Title: nagA (N-acetylglucosamine-6-phosphate deacetylase), Staphylococcus aureus

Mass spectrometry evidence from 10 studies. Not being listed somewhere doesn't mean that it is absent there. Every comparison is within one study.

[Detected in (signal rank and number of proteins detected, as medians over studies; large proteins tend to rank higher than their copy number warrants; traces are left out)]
- cultured cells [no. 540 of 1300 (9 studies, middle half 500 to 620)]

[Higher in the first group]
- Staphylococcus aureus USA300 Lac (JE2) cells | 6 µM L15 (5 h) vs DMSO | 1.6× (n=4)
- cells of Staphylococcus aureus USA300 LAC grown in TSB | 6 h vs 3 h of growth | 1.5× (n=4)
- secreted proteins from Staphylococcus aureus USA300 LAC cultures grown in TSB | 6 h vs 3 h of growth | 1.6× (n=4)
- culture supernatant (secretome) of methicillin-resistant Staphylococcus aureus MRSA-1369 grown in chemically defined medium | SS1045B (0.5 uM, 18 h) vs DMSO vehicle | 1.6× (n=3)

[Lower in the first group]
- Staphylococcus aureus USA300 LAC wild-type cells grown in TSB | 500 µM 2,2-dipyridyl (6 h) vs untreated | 1.5× (n=3)
- Staphylococcus aureus JE2 (MRSA) cultures grown on agar | growth on bovine serum vs growth on BHI | 3.2× (n=5)
- Staphylococcus aureus JE2 (MRSA) cultures grown on agar | growth in milk vs growth on BHI | 8.8× (n=5)
- Staphylococcus aureus JE2 (MRSA) cultures grown on agar | growth in milk vs growth on bovine serum | 2.5× (n=5)